**PLEOSDRAFT_1042388 ABC transporter permease in Pleurotus ostreatus**

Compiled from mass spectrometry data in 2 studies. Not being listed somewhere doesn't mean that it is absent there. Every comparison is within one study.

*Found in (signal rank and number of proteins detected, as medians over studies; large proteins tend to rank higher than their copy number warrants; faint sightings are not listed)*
- cultured cells; #1600 of 3500 (2 studies, 1200 to 2100)

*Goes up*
- xylose only vs glucose only as carbon source, in Pleurotus ostreatus mycelium grown in submerged culture: 2.6x (n=2)
- 70% glucose/30% xylose vs glucose only as carbon source, in Pleurotus ostreatus mycelium grown in submerged culture: 1.5x (n=2)
- 30% glucose/70% xylose vs glucose only as carbon source, in Pleurotus ostreatus mycelium grown in submerged culture: 1.5x (n=2)